Title: ilvC (Ketol-acid reductoisomerase (NADP(+))), Bacillus subtilis

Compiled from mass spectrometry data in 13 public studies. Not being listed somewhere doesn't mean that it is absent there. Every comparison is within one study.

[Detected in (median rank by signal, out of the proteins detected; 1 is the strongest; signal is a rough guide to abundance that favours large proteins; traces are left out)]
  pellicle biofilm | rank 15 of 2500 (1 study)
  spores | rank 180 of 1800 (1 study)
  cultured cells | rank 520 of 1600 (8 studies, middle half 73 to 810)
  spores and germinating cells | rank 820 of 1500 (1 study)

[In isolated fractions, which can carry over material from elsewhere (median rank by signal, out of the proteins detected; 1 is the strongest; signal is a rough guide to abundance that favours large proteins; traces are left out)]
  cultured cells, cytosol | rank 71 of 930 (2 studies, 14 to 130)

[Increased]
  3% ethanol (60 min) vs untreated, in Bacillus subtilis PY79 wild-type cells: 7.9x (n=3)
  3% ethanol (60 min) vs untreated, in stressosome deletion strain, in Bacillus subtilis PY79 cells with clean deletion of rsbRA-rsbS and all other stressosome components: 2.7x (n=3)
  3% ethanol (60 min) vs untreated, in rsbRA/rsbS stop-codon strain, in Bacillus subtilis PY79 cells with stop codons in rsbRA and rsbS and deletion of other stressosome components: 2.7x (n=3)
  stressosome component deletion vs wild type, untreated, in Bacillus subtilis PY79 cells with clean deletion of rsbRA-rsbS and all other stressosome components vs Bacillus subtilis PY79 wild-type cells: 1.9x (n=3)
  transition phase vs late exponential phase, wild type, in Bacillus subtilis 168 cells grown in LB: 1.6x (n=4)

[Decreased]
  ymcA deletion vs wild type, late exponential phase, in Bacillus subtilis 168 cells grown in LB: quantified only in WT late exp. (n=4)